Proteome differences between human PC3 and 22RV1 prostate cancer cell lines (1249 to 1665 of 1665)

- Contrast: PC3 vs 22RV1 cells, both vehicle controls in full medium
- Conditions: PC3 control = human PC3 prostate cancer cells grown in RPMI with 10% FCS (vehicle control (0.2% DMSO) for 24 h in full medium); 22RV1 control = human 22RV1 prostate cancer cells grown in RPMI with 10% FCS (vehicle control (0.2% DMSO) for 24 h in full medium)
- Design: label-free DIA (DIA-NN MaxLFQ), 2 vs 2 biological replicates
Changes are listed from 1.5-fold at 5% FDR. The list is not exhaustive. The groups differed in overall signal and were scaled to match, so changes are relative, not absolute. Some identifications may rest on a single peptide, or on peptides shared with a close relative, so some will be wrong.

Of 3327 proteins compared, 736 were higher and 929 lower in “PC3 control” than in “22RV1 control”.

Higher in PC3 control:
symbol	accession	fold	consistent_replicates
SEC61A1	P61619	2x	2/2
IARS2	Q9NSE4	2x	2/2
PCYOX1	Q9UHG3	2x	2/2
CAPN1	P07384	2x	2/2
VPS26A	O75436	2x	2/2
HSPA8	P11142	1.9x	2/2
NONO	Q15233	1.9x	2/2
SNX2	O60749	1.9x	2/2
TMEM43	Q9BTV4	1.9x	2/2
IMMT	Q16891	1.9x	2/2
CSRP1	P21291	1.9x	2/2
PPP1CA	P62136	1.9x	2/2
CSTB	P04080	1.9x	2/2
USP15	Q9Y4E8	1.9x	2/2
IPO7	O95373	1.9x	2/2
TPM3	P06753	1.9x	2/2
RPL13	P26373	1.9x	2/2
PSMA6	P60900	1.9x	2/2
KPNA4	O00629	1.9x	2/2
HECTD1	Q9ULT8	1.9x	2/2
RPS7	P62081	1.9x	2/2
TP53RK	Q96S44	1.9x	2/2
NOSIP	Q9Y314	1.9x	2/2
PDHB	P11177	1.9x	2/2
HADHA	P40939	1.9x	2/2
RANGAP1	P46060	1.9x	2/2
RARS1	P54136	1.9x	2/2
MDH1	P40925	1.9x	2/2
KPNB1	Q14974	1.9x	2/2
CDK4	P11802	1.9x	2/2
EPRS1	P07814	1.9x	2/2
GNA13	Q14344	1.9x	2/2
EIF2S2	P20042	1.9x	2/2
GPS1	Q13098	1.9x	2/2
DTD1	Q8TEA8	1.9x	2/2
EEF2	P13639	1.9x	2/2
EIF3E	P60228	1.9x	2/2
PSMD6	Q15008	1.9x	2/2
WDR18	Q9BV38	1.9x	2/2
PSMA4	P25789	1.9x	2/2
LGALS1	P09382	1.9x	2/2
APEH	P13798	1.9x	2/2
SUMO1	P63165	1.9x	2/2
NUDCD3	Q8IVD9	1.9x	2/2
MAPRE1	Q15691	1.9x	2/2
EIF2B2	P49770	1.9x	2/2
SLC25A13	Q9UJS0	1.9x	2/2
DDX3X	O00571	1.8x	2/2
RAB18	Q9NP72	1.8x	2/2
ERGIC3	Q9Y282	1.8x	2/2
ZW10	O43264	1.8x	2/2
DDX56	Q9NY93	1.8x	2/2
PKM	P14618	1.8x	2/2
MAD2L1	Q13257	1.8x	2/2
EIF3D	O15371	1.8x	2/2
MAP2K1	Q02750	1.8x	2/2
ATP5F1C	P36542	1.8x	2/2
PMPCB	O75439	1.8x	2/2
CYB5R3	P00387	1.8x	2/2
TNPO1	Q92973	1.8x	2/2
ATIC	P31939	1.8x	2/2
SEC23IP	Q9Y6Y8	1.8x	2/2
AGR2	O95994	1.8x	2/2
TRMT10C	Q7L0Y3	1.8x	2/2
RPS18	P62269	1.8x	2/2
CLPTM1	O96005	1.8x	2/2
RPL27	P61353	1.8x	2/2
TOMM70	O94826	1.8x	2/2
LRRC40	Q9H9A6	1.8x	2/2
S100A13	Q99584	1.8x	2/2
GDI2	P50395	1.8x	2/2
NACC1	Q96RE7	1.8x	2/2
TPX2	Q9ULW0	1.8x	2/2
FAH	P16930	1.8x	2/2
AP3S1	Q92572	1.8x	2/2
ZNF622	Q969S3	1.8x	2/2
DNAJC9	Q8WXX5	1.8x	2/2
PRPF6	O94906	1.8x	2/2
CAPNS1	P04632	1.8x	2/2
HSPA6	P17066	1.8x	2/2
PFKFB2	O60825	1.8x	2/2
NSFL1C	Q9UNZ2	1.8x	2/2
LNPK	Q9C0E8	1.8x	2/2
PSMB7	Q99436	1.8x	2/2
PRDX4	Q13162	1.8x	2/2
XRCC5	P13010	1.8x	2/2
DNAJA1	P31689	1.8x	2/2
DNAJB1	P25685	1.8x	2/2
CBR3	O75828	1.7x	2/2
GORASP2	Q9H8Y8	1.7x	2/2
KARS1	Q15046	1.7x	2/2
ACTL6A	O96019	1.7x	2/2
DHX15	O43143	1.7x	2/2
UMPS	P11172	1.7x	2/2
VPS29	Q9UBQ0	1.7x	2/2
MOGS	Q13724	1.7x	2/2
NIP7	Q9Y221	1.7x	2/2
HARS1	P12081	1.7x	2/2
RPN1	P04843	1.7x	2/2
PDHA1	P08559	1.7x	2/2
CCT2	P78371	1.7x	2/2
TSN	Q15631	1.7x	2/2
ILKAP	Q9H0C8	1.7x	2/2
STK24	Q9Y6E0	1.7x	2/2
YARS1	P54577	1.7x	2/2
RRM1	P23921	1.7x	2/2
ACTR1A	P61163	1.7x	2/2
CHMP2B	Q9UQN3	1.7x	2/2
NAA15	Q9BXJ9	1.7x	2/2
PHC2	Q8IXK0	1.7x	2/2
SCYL1	Q96KG9	1.7x	2/2
RPS27	P42677	1.7x	2/2
TRAP1	Q12931	1.7x	2/2
HSPA5	P11021	1.7x	2/2
NUP107	P57740	1.7x	2/2
CKAP4	Q07065	1.7x	2/2
TSNAX	Q99598	1.7x	2/2
MCM2	P49736	1.6x	2/2
TK1	P04183	1.6x	2/2
NIT2	Q9NQR4	1.6x	2/2
RCL1	Q9Y2P8	1.6x	2/2
SPTBN1	Q01082	1.6x	2/2
ACTR2	P61160	1.6x	2/2
RPL7A	P62424	1.6x	2/2
TIA1	P31483	1.6x	2/2
RPL27A	P46776	1.6x	2/2
EIF3H	O15372	1.6x	2/2
CLIC4	Q9Y696	1.6x	2/2
ATP6V1C1	P21283	1.6x	2/2
FARSA	Q9Y285	1.6x	2/2
HNRNPR	O43390	1.6x	2/2
KRT19	P08727	1.6x	2/2
PRPF31	Q8WWY3	1.6x	2/2
RUVBL1	Q9Y265	1.6x	2/2
ARFGAP2	Q8N6H7	1.6x	2/2
SFXN3	Q9BWM7	1.6x	2/2
NOP56	O00567	1.6x	2/2
RALY	Q9UKM9	1.6x	2/2
OXSR1	O95747	1.6x	2/2
TARDBP	Q13148	1.6x	2/2
NHERF2	Q15599	1.6x	2/2
ME1	P48163	1.6x	2/2
RPL10A	P62906	1.6x	2/2
YAP1	P46937	1.6x	2/2
SMARCA5	O60264	1.6x	2/2
POLR2E	P19388	1.6x	2/2
MTREX	P42285	1.6x	2/2
VDAC1	P21796	1.6x	2/2
TUBA4A	P68366	1.6x	2/2
CDC42	P60953	1.6x	2/2
PSMC6	P62333	1.6x	2/2
ZFR	Q96KR1	1.6x	2/2
MCM7	P33993	1.6x	2/2
EIF2A	Q9BY44	1.6x	2/2
FKBP4	Q02790	1.5x	2/2
KLC1	Q07866	1.5x	2/2
RAB35	Q15286	1.5x	2/2
PTPN11	Q06124	1.5x	2/2
GRB2	P62993	1.5x	2/2
MAP1LC3B2/MAP1LC3B	A6NCE7	1.5x	2/2
ARHGDIA	P52565	1.5x	2/2
PSMA2	P25787	1.5x	2/2
TIPRL	O75663	1.5x	2/2
NAA50	Q9GZZ1	1.5x	2/2
RPL21	P46778	1.5x	2/2
LAP3	P28838	1.5x	2/2

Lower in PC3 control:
gene	accession	fold	consistent_replicates
CRKL	P46109	2.1x	2/2
PFDN2	Q9UHV9	2.1x	2/2
MRPS34	P82930	2.1x	2/2
CDK2	P24941	2.1x	2/2
PGRMC2	O15173	2.1x	2/2
BTF3L4	Q96K17	2.1x	2/2
ARL3	P36405	2.1x	2/2
PNPO	Q9NVS9	2.1x	2/2
ATP5PB	P24539	2.1x	2/2
SCARB2	Q14108	2.1x	2/2
RBM8A	Q9Y5S9	2.1x	2/2
UQCRQ	O14949	2.1x	2/2
MPZL1	O95297	2.1x	2/2
MRPL46	Q9H2W6	2.1x	2/2
ECSIT	Q9BQ95	2.1x	2/2
NFU1	Q9UMS0	2.1x	2/2
PRCC	Q92733	2.1x	2/2
SERPINF1	P36955	2.1x	2/2
TBX3	O15119	2.1x	2/2
ECH1	Q13011	2.1x	2/2
GID8	Q9NWU2	2.1x	2/2
TRUB1	Q8WWH5	2.1x	2/2
RCN2	Q14257	2.1x	2/2
KRT8	P05787	2.1x	2/2
HAGH	Q16775	2.1x	2/2
SHMT2	P34897	2.1x	2/2
HDGF	P51858	2.1x	2/2
RNF169	Q8NCN4	2.1x	2/2
PAM16	Q9Y3D7	2.1x	2/2
SOD1	P00441	2x	2/2
CHLSN	Q9BRJ6	2x	2/2
CHMP4A	Q9BY43	2x	2/2
PSME1	Q06323	2x	2/2
COMMD4	Q9H0A8	2x	2/2
UCHL5	Q9Y5K5	2x	2/2
PSME3	P61289	2x	2/2
SHC1	P29353	2x	2/2
RPE	Q96AT9	2x	2/2
FDX1	P10109	2x	2/2
CARMIL1	Q5VZK9	2x	2/2
APOE	P02649	2x	2/2
TOX4	O94842	2x	2/2
HDHD5	Q9BXW7	2x	2/2
GTF2B	Q00403	2x	2/2
HINT1	P49773	2x	2/2
SLIRP	Q9GZT3	2x	2/2
AIMP2	Q13155	2x	2/2
MPST	P25325	2x	2/2
BET1L	Q9NYM9	2x	2/2
GOLM2	Q6P4E1	2x	2/2
TUBB6	Q9BUF5	2x	2/2
DSG2	Q14126	2x	2/2
HMGN1	P05114	2x	2/2
UFM1	P61960	2x	2/2
OCIAD1	Q9NX40	2x	2/2
NDUFA13	Q9P0J0	2x	2/2
NDUFS3	O75489	2x	2/2
CRYBG1	Q9Y4K1	2x	2/2
SCPEP1	Q9HB40	2x	2/2
CHMP5	Q9NZZ3	2x	2/2
MTFR1	Q15390	2x	2/2
EIF5A	P63241	2x	2/2
CISD1	Q9NZ45	2x	2/2
NDUFA5	Q16718	2x	2/2
DCTN2	Q13561	2x	2/2
CCDC124	Q96CT7	2x	2/2
DBR1	Q9UK59	2x	2/2
UNC119B	A6NIH7	2x	2/2
ALYREF	Q86V81	2x	2/2
RFC2	P35250	2x	2/2
ISY1	Q9ULR0	2x	2/2
RPL17	P18621	2x	2/2
MED27	Q6P2C8	2x	2/2
AFTPH	Q6ULP2	2x	2/2
PPIB	P23284	2x	2/2
FAM177A1	Q8N128	1.9x	2/2
TUBB2A	Q13885	1.9x	2/2
LIG3	P49916	1.9x	2/2
CLNS1A	P54105	1.9x	2/2
UNG	P13051	1.9x	2/2
MRPS16	Q9Y3D3	1.9x	2/2
HMGCS1	Q01581	1.9x	2/2
TPM1	P09493	1.9x	2/2
UBE2I	P63279	1.9x	2/2
NTPCR	Q9BSD7	1.9x	2/2
PGLS	O95336	1.9x	2/2
PBK	Q96KB5	1.9x	2/2
HNRNPAB	Q99729	1.9x	2/2
EMD	P50402	1.9x	2/2
PDCL3	Q9H2J4	1.9x	2/2
DHRS1	Q96LJ7	1.9x	2/2
GBA1	P04062	1.9x	2/2
NUP50	Q9UKX7	1.9x	2/2
CYCS	P99999	1.9x	2/2
VAMP8	Q9BV40	1.9x	2/2
THBS1	P07996	1.9x	2/2
CCDC97	Q96F63	1.9x	2/2
MRPS31	Q92665	1.9x	2/2
PSAP	P07602	1.9x	2/2
GPKOW	Q92917	1.9x	2/2
PCNP	Q8WW12	1.9x	2/2
SNRPGP15/SNRPG	A8MWD9	1.9x	2/2
TMEM205	Q6UW68	1.9x	2/2
RAD23B	P54727	1.9x	2/2
HEXIM1	O94992	1.9x	2/2
TXN	P10599	1.9x	2/2
ASNS	P08243	1.9x	2/2
WBP2	Q969T9	1.9x	2/2
NT5C3A	Q9H0P0	1.9x	2/2
TSC22D4	Q9Y3Q8	1.9x	2/2
BTF3	P20290	1.9x	2/2
CAPRIN1	Q14444	1.9x	2/2
H2BC12L	P57053	1.9x	2/2
BNIP1	Q12981	1.9x	2/2
NOP16	Q9Y3C1	1.9x	2/2
NEDD8	Q15843	1.9x	2/2
AK1	P00568	1.9x	2/2
BCL9L	Q86UU0	1.9x	2/2
ECHS1	P30084	1.9x	2/2
BANP	Q8N9N5	1.9x	2/2
FUBP3	Q96I24	1.9x	2/2
PQBP1	O60828	1.8x	2/2
GABARAPL2	P60520	1.8x	2/2
C5orf22	Q49AR2	1.8x	2/2
SRXN1	Q9BYN0	1.8x	2/2
SGSH	P51688	1.8x	2/2
UBE2L3	P68036	1.8x	2/2
SDF2L1	Q9HCN8	1.8x	2/2
WASL	O00401	1.8x	2/2
ITPK1	Q13572	1.8x	2/2
MRPS23	Q9Y3D9	1.8x	2/2
TNKS1BP1	Q9C0C2	1.8x	2/2
ABI1	Q8IZP0	1.8x	2/2
TMOD3	Q9NYL9	1.8x	2/2
HSPA2	P54652	1.8x	2/2
ESD	P10768	1.8x	2/2
FKBP2	P26885	1.8x	2/2
USE1	Q9NZ43	1.8x	2/2
UBE2M	P61081	1.8x	2/2
RFTN1	Q14699	1.8x	2/2
UQCRFS1	P47985	1.8x	2/2
NUFIP2	Q7Z417	1.8x	2/2
MYL6	P60660	1.8x	2/2
ZC3H14	Q6PJT7	1.8x	2/2
NME6	O75414	1.8x	2/2
ACP1	P24666	1.8x	2/2
ALCAM	Q13740	1.8x	2/2
CCDC90B	Q9GZT6	1.8x	2/2
NT5DC1	Q5TFE4	1.8x	2/2
RPRD1A	Q96P16	1.8x	2/2
SPCS3	P61009	1.8x	2/2
ELOB	Q15370	1.8x	2/2
USP54	Q70EL1	1.8x	2/2
BCAP31	P51572	1.8x	2/2
TRAPPC3	O43617	1.8x	2/2
CS	O75390	1.8x	2/2
H2AX	P16104	1.8x	2/2
TUBB4B	P68371	1.8x	2/2
TRIR	Q9BQ61	1.8x	2/2
ALDH4A1	P30038	1.8x	2/2
THYN1	Q9P016	1.7x	2/2
DOHH	Q9BU89	1.7x	2/2
RPRD1B	Q9NQG5	1.7x	2/2
KHSRP	Q92945	1.7x	2/2
CBX3	Q13185	1.7x	2/2
EDC3	Q96F86	1.7x	2/2
CDK5RAP3	Q96JB5	1.7x	2/2
SLC25A1	P53007	1.7x	2/2
BLVRB	P30043	1.7x	2/2
SUPT4H1	P63272	1.7x	2/2
PPP1R13L	Q8WUF5	1.7x	2/2
SPCS2	Q15005	1.7x	2/2
MTDH	Q86UE4	1.7x	2/2
NUP35	Q8NFH5	1.7x	2/2
NSL1	Q96IY1	1.7x	2/2
RPS19	P39019	1.7x	2/2
PDAP1	Q13442	1.7x	2/2
UBE2G2	P60604	1.7x	2/2
TAGLN2	P37802	1.7x	2/2
DIP2B	Q9P265	1.7x	2/2
NFYC	Q13952	1.7x	2/2
PIN4	Q9Y237	1.7x	2/2
SKP1	P63208	1.7x	2/2
RCOR3	Q9P2K3	1.7x	2/2
HMBS	P08397	1.7x	2/2
SF1	Q15637	1.7x	2/2
GATD3	P0DPI2	1.7x	2/2
NDUFB5	O43674	1.7x	2/2
SET	Q01105	1.7x	2/2
PURB	Q96QR8	1.7x	2/2
PEX11B	O96011	1.7x	2/2
DIABLO	Q9NR28	1.7x	2/2
PCBD1	P61457	1.7x	2/2
HCFC1	P51610	1.7x	2/2
SNU13	P55769	1.7x	2/2
NASP	P49321	1.7x	2/2
PYCR1	P32322	1.7x	2/2
CCDC51	Q96ER9	1.7x	2/2
NUTF2	P61970	1.7x	2/2
ATXN2L	Q8WWM7	1.7x	2/2
ARPC5	O15511	1.7x	2/2
SFPQ	P23246	1.7x	2/2
CLTA	P09496	1.7x	2/2
RNASEH2C	Q8TDP1	1.6x	2/2
HGH1	Q9BTY7	1.6x	2/2
VAPB	O95292	1.6x	2/2
CDV3	Q9UKY7	1.6x	2/2
HNRNPDL	O14979	1.6x	2/2
HMGB3	O15347	1.6x	2/2
ZNF324	O75467	1.6x	2/2
RPS25	P62851	1.6x	2/2
CTSC	P53634	1.6x	2/2
ZNF207	O43670	1.6x	2/2
LPP	Q93052	1.6x	2/2
SRPRB	Q9Y5M8	1.6x	2/2
DNM1L	O00429	1.6x	2/2
ATAD1	Q8NBU5	1.6x	2/2
MINPP1	Q9UNW1	1.6x	2/2
FOXK1	P85037	1.6x	2/2
PDS5A	Q29RF7	1.6x	2/2
HMGCL	P35914	1.6x	2/2
MMGT1	Q8N4V1	1.6x	2/2
G3BP2	Q9UN86	1.6x	2/2
DR1	Q01658	1.6x	2/2
NUP62	P37198	1.6x	2/2
NDUFAF4	Q9P032	1.6x	2/2
ELOC	Q15369	1.6x	2/2
PGAM5	Q96HS1	1.6x	2/2
RPS10	P46783	1.6x	2/2
UBE2K	P61086	1.6x	2/2
KIF4A	O95239	1.6x	2/2
PGRMC1	O00264	1.6x	2/2
DDAH2	O95865	1.6x	2/2
PPHLN1	Q8NEY8	1.6x	2/2
AGFG1	P52594	1.6x	2/2
PEX14	O75381	1.6x	2/2
WASF2	Q9Y6W5	1.5x	2/2
ATP5MF	P56134	1.5x	2/2
STAM	Q92783	1.5x	2/2
SOD2	P04179	1.5x	2/2
NUBP1	P53384	1.5x	2/2
ACAT2	Q9BWD1	1.5x	2/2
SFXN1	Q9H9B4	1.5x	2/2
ETFB	P38117	1.5x	2/2
MAT2B	Q9NZL9	1.5x	2/2
UCHL3	P15374	1.5x	2/2
PRDX3	P30048	1.5x	2/2
HPRT1	P00492	1.5x	2/2
PIN1	Q13526	1.5x	2/2
YWHAG	P61981	1.5x	2/2
NUP98	P52948	1.5x	2/2